Title: TG O-16:0_18:1_22:6

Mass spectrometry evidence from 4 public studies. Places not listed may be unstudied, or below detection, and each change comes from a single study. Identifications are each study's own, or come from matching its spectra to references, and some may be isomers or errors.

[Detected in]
MIA PaCa-2 cells (Homo sapiens) [1 study]
pancreatic tumor cancer cells (Mus musculus) [1 study]
bone marrow-derived macrophages (Mus musculus) [1 study]

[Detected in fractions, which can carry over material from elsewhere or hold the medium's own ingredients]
skeletal muscle, mitochondria (Mus musculus) [1 study]

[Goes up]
LPS plus IFNγ vs untreated [bone marrow-derived macrophages from mice]: 1.7× (n=4)